Anaphase promoting complex subunit 7 (ANAPC7), Sus scrofa [A0A8D1QX48]

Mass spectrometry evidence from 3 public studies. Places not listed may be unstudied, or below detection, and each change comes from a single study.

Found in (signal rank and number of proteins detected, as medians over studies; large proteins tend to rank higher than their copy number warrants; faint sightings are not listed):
* distal colon  rank 1900 of 3200 (1 study)
* pancreas  rank 4200 of 6900 (1 study)
* pancreatic ductal organoids  rank 5100 of 8300 (1 study)